Chlorocebus sabaeus CYP3A5 – Cytochrome P450 family 3 subfamily A member 5

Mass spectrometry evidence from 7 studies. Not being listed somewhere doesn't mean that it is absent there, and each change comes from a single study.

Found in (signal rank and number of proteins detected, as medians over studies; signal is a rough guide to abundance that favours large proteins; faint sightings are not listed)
- Vero E6 cells | rank 300 of 5100 (2 studies, 300 to 310)
- Vero E6 cells (Chlorocebus sabaeus with Severe acute respiratory syndrome coronavirus 2) | rank 380 of 2900 (6 studies, 160 to 810)
- COS-7 cells | rank 4500 of 7900 (1 study)